Ser-Lys

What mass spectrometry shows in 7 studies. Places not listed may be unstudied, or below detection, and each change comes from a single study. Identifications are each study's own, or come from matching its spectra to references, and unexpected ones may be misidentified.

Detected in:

• cultured cells (Eggerthella lenta)  1 study
• cultured cells (Fusobacterium nucleatum)  1 study
• jejunum lumen (Homo sapiens)  1 study
• feces (Homo sapiens)  1 study
• intestinal lumen (Homo sapiens)  1 study
• stool (Homo sapiens)  1 study
• A549 cells (Homo sapiens)  1 study
• A549 cells (Homo sapiens with Rickettsia parkeri)  1 study
• cecal contents (Mus musculus)  1 study
• cecal contents (Mus musculus with Eggerthella lenta)  1 study
• large intestine contents (Mus musculus)  1 study
• large intestine contents (Mus musculus with Eggerthella lenta)  1 study
• small intestine contents (Mus musculus)  1 study
• small intestine contents (Mus musculus with Eggerthella lenta)  1 study

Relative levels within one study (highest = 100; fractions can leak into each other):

• Mus musculus: pons 100, medulla 90, midbrain 56, thalamus 51, down to hippocampus 12

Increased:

• feces of infants and young children; age 2 months vs birth: 2.4x (n=40)
• feces of infants and young children; age 6 months vs birth: 2.6x (n=40)

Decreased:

• anaerobic liquid cultures of Eggerthella lenta (cells and medium); 48 h vs 6 h of growth in CHG-R medium: 1.6x (n=3)
• anaerobic liquid cultures of Fusobacterium nucleatum (cells and medium); 48 h vs 6 h of growth in CHG medium: 3.6x (n=3)
• anaerobic liquid cultures of Fusobacterium nucleatum (cells and medium); 48 h vs 6 h of growth in Gifu medium: 4.4x (n=3)
• anaerobic liquid cultures of Fusobacterium nucleatum (cells and medium); 48 h vs 6 h of growth in Mega medium: 1.7x (n=3)

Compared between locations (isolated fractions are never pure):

• brain regions of 92-week-old wild-type C57BL/6N mice; cerebellum vs cerebral cortex: 1.9x higher (n=16)